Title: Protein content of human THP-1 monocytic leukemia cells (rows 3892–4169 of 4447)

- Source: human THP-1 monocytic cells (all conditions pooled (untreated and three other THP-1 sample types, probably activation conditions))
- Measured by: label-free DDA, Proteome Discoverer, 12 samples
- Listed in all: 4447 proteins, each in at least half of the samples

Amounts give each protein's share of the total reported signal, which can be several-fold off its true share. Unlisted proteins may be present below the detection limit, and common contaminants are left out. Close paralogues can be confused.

3892. Integrator complex subunit 6 (INTS6)	3.9 ppm
3893. DNA polymerase beta (POLB)	3.9 ppm, found in 10 of 12
3894. Palmitoyltransferase ZDHHC5 (ZDHHC5)	3.9 ppm
3895. Zinc finger CCCH domain-containing protein 7B (ZC3H7B)	3.8 ppm
3896. Syntaxin-3 (STX3)	3.8 ppm
3897. Dynein axonemal assembly factor 5 (DNAAF5)	3.8 ppm
3898. Beclin-1 (BECN1)	3.8 ppm
3899. rRNA methyltransferase 3, mitochondrial (MRM3)	3.8 ppm
3900. Sec1 family domain-containing protein 2 (SCFD2)	3.8 ppm
3901. Fibronectin type III domain-containing protein 3B (FNDC3B)	3.8 ppm
3902. Transcription initiation factor TFIID subunit 10 (TAF10)	3.8 ppm
3903. Nonsense-mediated mRNA decay factor SMG5 (SMG5)	3.8 ppm
3904. Peptidyl-prolyl cis-trans isomerase FKBP9 (FKBP9)	3.8 ppm, found in 11 of 12
3905. 55 kDa erythrocyte membrane protein (MPP1)	3.8 ppm
3906. Xaa-Pro aminopeptidase 3 (XPNPEP3)	3.8 ppm
3907. mRNA-decapping enzyme 1A (DCP1A)	3.8 ppm, found in 11 of 12
3908. GDP-mannose 4,6 dehydratase (GMDS)	3.8 ppm
3909. Bridge-like lipid transfer protein family member 3B (BLTP3B)	3.8 ppm
3910. WD repeat domain phosphoinositide-interacting protein 4 (WDR45)	3.8 ppm
3911. Pirin (PIR)	3.8 ppm
3912. Purine nucleoside phosphorylase LACC1 (LACC1)	3.7 ppm, found in 11 of 12
3913. Alpha-ketoglutarate-dependent dioxygenase alkB homolog 4 (ALKBH4)	3.7 ppm
3914. Sideroflexin-2 (SFXN2)	3.7 ppm
3915. Protein YIF1A (YIF1A)	3.7 ppm
3916. U3 small nucleolar RNA-interacting protein 2 (RRP9)	3.7 ppm
3917. SUZ RNA-binding domain-containing (SZRD1)	3.7 ppm
3918. Epoxide hydrolase 4 (EPHX4)	3.7 ppm
3919. Motile sperm domain-containing protein 2 (MOSPD2)	3.7 ppm
3920. Phosphofurin acidic cluster sorting protein 2 (PACS2)	3.7 ppm
3921. Enhancer of mRNA-decapping protein 3 (EDC3)	3.7 ppm
3922. Enoyl-[acyl-carrier-protein] reductase, mitochondrial (MECR)	3.7 ppm
3923. Biogenesis of lysosome-related organelles complex 1 subunit 1 (BLOC1S1)	3.7 ppm
3924. Tyrosine-protein kinase JAK1 (JAK1)	3.7 ppm
3925. Anoctamin-10 (ANO10)	3.7 ppm
3926. UPF0690 protein C1orf52 (C1orf52)	3.7 ppm
3927. Mannosyl-oligosaccharide 1,2-alpha-mannosidase IB (MAN1A2)	3.7 ppm, found in 11 of 12
3928. Hyaluronan mediated motility receptor (HMMR)	3.7 ppm, found in 11 of 12
3929. 3-oxoacyl-[acyl-carrier-protein] synthase, mitochondrial (OXSM)	3.7 ppm, found in 11 of 12
3930. Prostaglandin reductase 3 (PTGR3)	3.7 ppm
3931. Zinc transporter ZIP11 (SLC39A11)	3.7 ppm
3932. Peroxisomal sarcosine oxidase (PIPOX)	3.7 ppm
3933. Dual specificity mitogen-activated protein kinase kinase 3 (MAP2K3)	3.6 ppm
3934. Zinc finger protein-like 1 (ZFPL1)	3.6 ppm
3935. Angiotensinogen (AGT)	3.6 ppm
3936. ER degradation-enhancing alpha-mannosidase-like protein 1 (EDEM1)	3.6 ppm
3937. N-alpha-acetyltransferase 20 (NAA20)	3.6 ppm
3938. DnaJ homolog subfamily C member 2 (DNAJC2)	3.6 ppm
3939. tRNA-dihydrouridine(16/17) synthase [NAD(P)(+)]-like (DUS1L)	3.6 ppm
3940. Coiled-coil-helix-coiled-coil-helix domain-containing protein 5 (CHCHD5)	3.6 ppm
3941. Ubiquilin-2 (UBQLN2)	3.6 ppm
3942. SLAIN motif-containing protein 2 (SLAIN2)	3.6 ppm
3943. Trafficking protein particle complex subunit 2B (TRAPPC2B)	3.5 ppm
3944. WD repeat-containing protein 46 (WDR46)	3.5 ppm, found in 10 of 12
3945. Checkpoint protein HUS1 (HUS1)	3.5 ppm
3946. SRSF protein kinase 2 (SRPK2)	3.5 ppm
3947. Ras-related protein Rab-6D (RAB6D)	3.5 ppm
3948. mRNA-capping enzyme (RNGTT)	3.5 ppm
3949. Mitogen-activated protein kinase kinase kinase 7 (MAP3K7)	3.5 ppm
3950. mRNA export factor GLE1 (GLE1)	3.5 ppm
3951. Survival motor neuron protein (SMN1)	3.5 ppm
3952. Anaphase-promoting complex subunit 2 (ANAPC2)	3.5 ppm
3953. Ras GTPase-activating protein 4B (RASA4B)	3.5 ppm
3954. 6-phosphofructo-2-kinase/fructose-2,6-bisphosphatase 4 (PFKFB4)	3.5 ppm
3955. Protein unc-119 homolog A (UNC119)	3.5 ppm
3956. Phospholipid-transporting ATPase IH (ATP11A)	3.5 ppm
3957. Laminin subunit alpha-4 (LAMA4)	3.4 ppm
3958. Nucleus accumbens-associated protein 1 (NACC1)	3.4 ppm
3959. DNA methyltransferase 1-associated protein 1 (DMAP1)	3.4 ppm
3960. Chromatin assembly factor 1 subunit A (CHAF1A)	3.4 ppm
3961. Ubiquitin-conjugating enzyme E2 S (UBE2S)	3.4 ppm
3962. CD82 antigen (CD82)	3.4 ppm, found in 11 of 12
3963. Pyruvate carboxylase, mitochondrial (PC)	3.4 ppm
3964. Chloride channel CLIC-like protein 1 (CLCC1)	3.4 ppm
3965. Galectin-3-binding protein (LGALS3BP)	3.4 ppm
3966. Protein dpy-30 homolog (DPY30)	3.4 ppm
3967. Transcription elongation factor A protein-like 5 (TCEAL5)	3.4 ppm
3968. RAC-beta serine/threonine-protein kinase (AKT2)	3.4 ppm
3969. Thioredoxin-like protein 4A (TXNL4A)	3.4 ppm
3970. Splicing regulatory glutamine/lysine-rich protein 1 (SREK1)	3.4 ppm, found in 10 of 12
3971. Anillin (ANLN)	3.4 ppm, found in 11 of 12
3972. E3 ubiquitin-protein ligase HECTD3 (HECTD3)	3.4 ppm
3973. NF-kappa-B inhibitor epsilon (NFKBIE)	3.4 ppm
3974. ADP-ribosylation factor-like protein 15 (ARL15)	3.4 ppm
3975. Oxysterol-binding protein-related protein 9 (OSBPL9)	3.4 ppm
3976. BRISC and BRCA1-A complex member 1 (BABAM1)	3.4 ppm
3977. RNA-binding protein 42 (RBM42)	3.4 ppm
3978. Uncharacterized protein C6orf47 (C6orf47)	3.4 ppm
3979. Uroporphyrinogen-III synthase (Mgu)	3.4 ppm
3980. Alpha/beta hydrolase domain-containing protein 17B (ABHD17B)	3.3 ppm
3981. GTPase IMAP family member 1 (GIMAP1)	3.3 ppm
3982. Unconventional myosin-Ib (MYO1B)	3.3 ppm
3983. Serine racemase (SRR)	3.3 ppm
3984. DNA replication complex GINS protein PSF3 (GINS3)	3.3 ppm
3985. Long-chain fatty acid transport protein 1 (SLC27A1)	3.3 ppm
3986. Casein kinase I isoform gamma-2 (CSNK1G2)	3.3 ppm
3987. Putative RNA-binding protein Luc7-like 1 (LUC7L)	3.3 ppm, found in 11 of 12
3988. Plexin domain-containing protein 2 (PLXDC2)	3.3 ppm
3989. Protein transport protein Sec16A (SEC16A)	3.3 ppm
3990. Glycerophosphodiester phosphodiesterase 1 (GDE1)	3.3 ppm
3991. NADP-dependent malic enzyme (ME1)	3.3 ppm, found in 10 of 12
3992. Fanconi anemia group D2 protein (FANCD2)	3.3 ppm
3993. 7SK snRNA methylphosphate capping enzyme (MEPCE)	3.3 ppm
3994. Conserved oligomeric Golgi complex subunit 7 (COG7)	3.2 ppm
3995. ER lumen protein-retaining receptor 2 (KDELR2)	3.2 ppm, found in 11 of 12
3996. Mitochondrial import receptor subunit TOM5 homolog (TOMM5)	3.2 ppm
3997. Tubulin beta-8 chain (TUBB8)	3.2 ppm, found in 7 of 12
3998. Patatin-like phospholipase domain-containing protein 4 (PNPLA4)	3.2 ppm
3999. Probable ATP-dependent RNA helicase DDX49 (DDX49)	3.2 ppm
4000. DGAT1/2-independent enzyme synthesizing storage lipids (TMEM68)	3.2 ppm
4001. RNA guanine-N7 methyltransferase activating subunit (RAMAC)	3.2 ppm
4002. Myelin basic protein (MBP)	3.2 ppm
4003. Ankyrin repeat and SAM domain-containing protein 1A (ANKS1A)	3.2 ppm
4004. Integral membrane protein 2C (ITM2C)	3.2 ppm
4005. THAP domain-containing protein 11 (THAP11)	3.2 ppm
4006. Hexokinase-3 (HK3)	3.1 ppm
4007. Tetratricopeptide repeat protein 7A (TTC7A)	3.1 ppm
4008. Calcium/calmodulin-dependent protein kinase type 1D (CAMK1D)	3.1 ppm
4009. Dual specificity protein kinase CLK3 (CLK3)	3.1 ppm
4010. G-protein-signaling modulator 3 (GPSM3)	3.1 ppm
4011. Fructosamine-3-kinase (FN3K)	3.1 ppm
4012. Guanosine-3',5'-bis(diphosphate) 3'-pyrophosphohydrolase MESH1 (HDDC3)	3.1 ppm
4013. Spindlin-1 (SPIN1)	3.1 ppm
4014. Transcription termination factor 2 (TTF2)	3 ppm
4015. Ceramide transfer protein (CERT1)	3 ppm, found in 11 of 12
4016. Distal membrane-arm assembly complex protein 2 (DMAC2)	3 ppm
4017. 60S ribosomal export protein NMD3 (NMD3)	3 ppm, found in 8 of 12
4018. Transcription initiation factor TFIID subunit 5 (TAF5)	3 ppm
4019. Ubiquitin domain-containing protein UBFD1 (UBFD1)	3 ppm, found in 11 of 12
4020. Protein IMPACT (IMPACT)	3 ppm
4021. Adhesion G protein-coupled receptor L2 (ADGRL2)	3 ppm
4022. Docking protein 1 (DOK1)	3 ppm
4023. Large subunit GTPase 1 homolog (LSG1)	3 ppm
4024. AP-5 complex subunit sigma-1 (AP5S1)	3 ppm
4025. Cerebral cavernous malformations 2 protein (CCM2)	3 ppm
4026. SPATS2-like protein (SPATS2L)	2.9 ppm, found in 11 of 12
4027. RAF proto-oncogene serine/threonine-protein kinase (RAF1)	2.9 ppm, found in 10 of 12
4028. Apolipoprotein L2 (APOL2)	2.9 ppm
4029. Cytosolic phospholipase A2 gamma (PLA2G4C)	2.9 ppm
4030. UDP-N-acetylglucosamine--dolichyl-phosphate N-acetylglucosaminephosphotransferase (DPAGT1)	2.9 ppm
4031. Ashwin (C2orf49)	2.9 ppm
4032. SWI/SNF-related matrix-associated actin-dependent regulator of chromatin subfamily E member 1-related (HMG20B)	2.9 ppm, found in 11 of 12
4033. UDP-N-acetylhexosamine pyrophosphorylase (UAP1)	2.9 ppm
4034. Protein disulfide isomerase CRELD2 (CRELD2)	2.9 ppm
4035. Adenylate cyclase type 9 (ADCY9)	2.9 ppm
4036. ORM1-like protein 3 (ORMDL3)	2.9 ppm
4037. Histone-lysine N-methyltransferase SETDB1 (SETDB1)	2.9 ppm
4038. Transportin-2 (TNPO2)	2.9 ppm, found in 11 of 12
4039. Zinc finger CCCH domain-containing protein 4 (ZC3H4)	2.9 ppm
4040. Protein polybromo-1 (PBRM1)	2.9 ppm
4041. ATP-dependent RNA helicase DDX19B (DDX19B)	2.9 ppm
4042. Ankyrin repeat and MYND domain-containing protein 2 (ANKMY2)	2.9 ppm
4043. TRAF-interacting protein with FHA domain-containing protein B (TIFAB)	2.9 ppm, found in 6 of 12
4044. Protein C10 (C12orf57)	2.9 ppm, found in 11 of 12
4045. Proteasome maturation protein (POMP)	2.9 ppm
4046. Protein tweety homolog 3 (TTYH3)	2.8 ppm
4047. NAD-dependent protein deacylase sirtuin-6 (SIRT6)	2.8 ppm
4048. Ubiquitin-like protein 7 (UBL7)	2.8 ppm
4049. Coiled-coil and C2 domain-containing protein 1A (CC2D1A)	2.8 ppm, found in 10 of 12
4050. Hypoxia-inducible factor 1-alpha inhibitor (HIF1AN)	2.8 ppm
4051. Mitochondrial import inner membrane translocase subunit TIM16 (PAM16)	2.8 ppm
4052. Protein SCO1 homolog, mitochondrial (SCO1)	2.8 ppm
4053. Caspase-2 (CASP2)	2.8 ppm, found in 10 of 12
4054. NAD-capped RNA hydrolase NUDT12 (NUDT12)	2.8 ppm
4055. Protein arginine N-methyltransferase 3 (PRMT3)	2.8 ppm
4056. Alpha-L-iduronidase (IDUA)	2.8 ppm
4057. FGGY carbohydrate kinase domain-containing protein (FGGY)	2.8 ppm
4058. Inactive rhomboid protein 2 (RHBDF2)	2.8 ppm
4059. Forkhead box protein P1 (FOXP1)	2.8 ppm
4060. MHC class II regulatory factor RFX1 (RFX1)	2.8 ppm, found in 11 of 12
4061. Conserved oligomeric Golgi complex subunit 4 (COG4)	2.8 ppm
4062. LysM and putative peptidoglycan-binding domain-containing protein 2 (LYSMD2)	2.8 ppm, found in 10 of 12
4063. F-box/LRR-repeat protein 8 (FBXL8)	2.8 ppm
4064. Signal transducer and activator of transcription 5B (STAT5B)	2.8 ppm, found in 10 of 12
4065. Polyhomeotic-like protein 2 (PHC2)	2.8 ppm
4066. Rho guanine nucleotide exchange factor 18 (ARHGEF18)	2.7 ppm
4067. Histone H3.2 (H3C15)	2.7 ppm, found in 8 of 12
4068. Type II inositol 1,4,5-trisphosphate 5-phosphatase (INPP5B)	2.7 ppm
4069. Vacuolar protein sorting-associated protein 37A (VPS37A)	2.7 ppm
4070. Cell division cycle protein 20 homolog (CDC20)	2.7 ppm, found in 10 of 12
4071. Glucoside xylosyltransferase 1 (GXYLT1)	2.7 ppm
4072. Anion exchange protein 2 (SLC4A2)	2.7 ppm, found in 11 of 12
4073. Proline-serine-threonine phosphatase-interacting protein 1 (PSTPIP1)	2.7 ppm
4074. FAST kinase domain-containing protein 5, mitochondrial (FASTKD5)	2.7 ppm
4075. G1/S-specific cyclin-D3 (CCND3)	2.7 ppm
4076. DNA primase small subunit (PRIM1)	2.7 ppm, found in 11 of 12
4077. Double-stranded RNA-specific editase 1 (ADARB1)	2.7 ppm
4078. Arginine/serine-rich protein PNISR (PNISR)	2.7 ppm
4079. Dual specificity mitogen-activated protein kinase kinase 4 (MAP2K4)	2.7 ppm
4080. Uncharacterized protein C3orf38 (C3orf38)	2.7 ppm
4081. Tuberin (TSC2)	2.7 ppm
4082. Serine/threonine-protein phosphatase 4 regulatory subunit 2 (PPP4R2)	2.7 ppm, found in 9 of 12
4083. Negative elongation factor E (NELFE)	2.7 ppm
4084. 2-oxoglutarate and iron-dependent oxygenase domain-containing protein 3 (OGFOD3)	2.7 ppm, found in 11 of 12
4085. Acyl-coenzyme A diphosphatase NUDT19 (NUDT19)	2.6 ppm
4086. Breast cancer metastasis-suppressor 1 (BRMS1)	2.6 ppm
4087. FHF complex subunit HOOK interacting protein 2A (FHIP2A)	2.6 ppm
4088. Chromodomain-helicase-DNA-binding protein 2 (CHD2)	2.6 ppm
4089. Max-like protein X (MLX)	2.6 ppm
4090. Rab-like protein 2A (RABL2A)	2.6 ppm
4091. BLOC-1-related complex subunit 5 (BORCS5)	2.6 ppm
4092. Pyrin (MEFV)	2.6 ppm
4093. ATP-dependent translocase ABCB1 (ABCB1)	2.6 ppm
4094. DNA-directed RNA polymerase III subunit RPC3 (POLR3C)	2.6 ppm
4095. Ubiquitin carboxyl-terminal hydrolase 48 (USP48)	2.6 ppm, found in 11 of 12
4096. RAS guanyl-releasing protein 2 (RASGRP2)	2.6 ppm, found in 11 of 12
4097. Histone PARylation factor 1 (HPF1)	2.5 ppm, found in 11 of 12
4098. Apolipoprotein E (APOE)	2.5 ppm
4099. Acetyl-CoA carboxylase 1 (ACACA)	2.5 ppm
4100. Bromodomain-containing protein 1 (BRD1)	2.5 ppm
4101. Protein cholesin (CHLSN)	2.5 ppm
4102. Propionyl-CoA carboxylase alpha chain, mitochondrial (PCCA)	2.5 ppm, found in 8 of 12
4103. 3'-5' exoribonuclease HELZ2 (HELZ2)	2.5 ppm, found in 10 of 12
4104. NEDD4-binding protein 1 (N4BP1)	2.5 ppm
4105. Transmembrane emp24 domain-containing protein 3 (TMED3)	2.5 ppm
4106. Glioma pathogenesis-related protein 1 (GLIPR1)	2.5 ppm
4107. Embigin (EMB)	2.5 ppm
4108. Conserved oligomeric Golgi complex subunit 2 (COG2)	2.5 ppm, found in 10 of 12
4109. Bromodomain-containing protein 3 (BRD3)	2.5 ppm
4110. S-adenosylmethionine-dependent nucleotide dehydratase RSAD2 (RSAD2)	2.5 ppm, found in 6 of 12
4111. [Pyruvate dehydrogenase (acetyl-transferring)] kinase isozyme 3, mitochondrial (PDK3)	2.5 ppm, found in 10 of 12
4112. M-phase phosphoprotein 8 (MPHOSPH8)	2.5 ppm
4113. Cyclin-dependent kinase 18 (CDK18)	2.5 ppm
4114. BAR/IMD domain-containing adapter protein 2 (BAIAP2)	2.5 ppm
4115. GTP-binding protein 2 (GTPBP2)	2.5 ppm, found in 11 of 12
4116. Glypican-4 (GPC4)	2.5 ppm
4117. Protein Churchill (CHURC1)	2.5 ppm
4118. UDP-N-acetylglucosamine transferase subunit ALG13 (ALG13)	2.5 ppm
4119. NF-kappa-B-repressing factor (NKRF)	2.4 ppm, found in 11 of 12
4120. Thymosin beta-4 (TMSB4X)	2.4 ppm
4121. Nuclear distribution protein nudE homolog 1 (NDE1)	2.4 ppm
4122. Methylsterol monooxygenase 1 (MSMO1)	2.4 ppm, found in 11 of 12
4123. N-acetyllactosaminide beta-1,3-N-acetylglucosaminyltransferase 2 (B3GNT2)	2.4 ppm, found in 7 of 12
4124. Solute carrier family 25 member 35 (SLC25A35)	2.4 ppm
4125. Zinc finger HIT domain-containing protein 2 (ZNHIT2)	2.4 ppm
4126. Guanylate-binding protein 1 (GBP1)	2.4 ppm, found in 8 of 12
4127. F-box only protein 7 (FBXO7)	2.4 ppm
4128. Cyclin-dependent kinase 12 (CDK12)	2.4 ppm, found in 11 of 12
4129. Inositol monophosphatase 2 (IMPA2)	2.4 ppm
4130. Histone H3.3 (H3-3A)	2.4 ppm, found in 9 of 12
4131. Protein N-terminal asparagine amidohydrolase (NTAN1)	2.4 ppm, found in 11 of 12
4132. RNA-binding protein Musashi homolog 2 (MSI2)	2.4 ppm, found in 11 of 12
4133. Ras-related protein Rab-43 (RAB43)	2.4 ppm
4134. Golgi SNAP receptor complex member 2 (GOSR2)	2.3 ppm, found in 11 of 12
4135. Protein CASP (CUX1)	2.3 ppm
4136. RNA-binding protein 7 (RBM7)	2.3 ppm
4137. Thromboxane-A synthase (TBXAS1)	2.3 ppm, found in 11 of 12
4138. E3 ubiquitin-protein ligase TRIM56 (TRIM56)	2.3 ppm, found in 11 of 12
4139. RalA-binding protein 1 (RALBP1)	2.3 ppm, found in 11 of 12
4140. Receptor-type tyrosine-protein phosphatase eta (PTPRJ)	2.3 ppm
4141. NFAT activation molecule 1 (NFAM1)	2.3 ppm
4142. Sp110 nuclear body protein (SP110)	2.3 ppm
4143. SURP and G-patch domain-containing protein 1 (SUGP1)	2.3 ppm, found in 11 of 12
4144. Mitochondrial ribonuclease P catalytic subunit (PRORP)	2.3 ppm
4145. Metalloendopeptidase OMA1, mitochondrial (OMA1)	2.3 ppm
4146. Protein POLR1D, isoform 2 (POLR1D)	2.3 ppm
4147. Phosphorylase b kinase gamma catalytic chain, liver/testis isoform (PHKG2)	2.3 ppm, found in 11 of 12
4148. Probable RNA/DNA demethylase ALKBH6 (ALKBH6)	2.3 ppm
4149. Pre-mRNA-splicing factor 18 (PRPF18)	2.3 ppm
4150. CDK-activating kinase assembly factor MAT1 (MNAT1)	2.2 ppm
4151. Histone-lysine N-methyltransferase EZH2 (EZH2)	2.2 ppm, found in 9 of 12
4152. Acyl-coenzyme A thioesterase THEM4 (THEM4)	2.2 ppm
4153. Dymeclin (DYM)	2.2 ppm
4154. Tubulin-specific chaperone cofactor E-like protein (TBCEL)	2.2 ppm, found in 8 of 12
4155. PH and SEC7 domain-containing protein 4 (PSD4)	2.2 ppm
4156. OTU domain-containing protein 4 (OTUD4)	2.2 ppm
4157. Rhomboid-related protein 4 (RHBDD1)	2.2 ppm, found in 11 of 12
4158. Iron-sulfur cluster co-chaperone protein HscB (HSCB)	2.2 ppm
4159. Calcium uptake protein 1, mitochondrial (MICU1)	2.2 ppm, found in 11 of 12
4160. Mid1-interacting protein 1 (MID1IP1)	2.2 ppm
4161. Rho guanine nucleotide exchange factor 10-like protein (ARHGEF10L)	2.2 ppm
4162. Abl interactor 2 (ABI2)	2.2 ppm, found in 9 of 12
4163. tRNA (guanosine(18)-2'-O)-methyltransferase TARBP1 (TARBP1)	2.2 ppm
4164. Arf-GAP with SH3 domain, ANK repeat and PH domain-containing protein 2 (ASAP2)	2.2 ppm
4165. Cleavage and polyadenylation specificity factor subunit 4 (CPSF4)	2.2 ppm
4166. Leukocyte immunoglobulin-like receptor subfamily B member 2 (LILRB2)	2.2 ppm
4167. Synergin gamma (SYNRG)	2.2 ppm
4168. DNA polymerase alpha subunit B (POLA2)	2.2 ppm
4169. Guanine nucleotide-binding protein subunit beta-like protein 1 (GNB1L)	2.2 ppm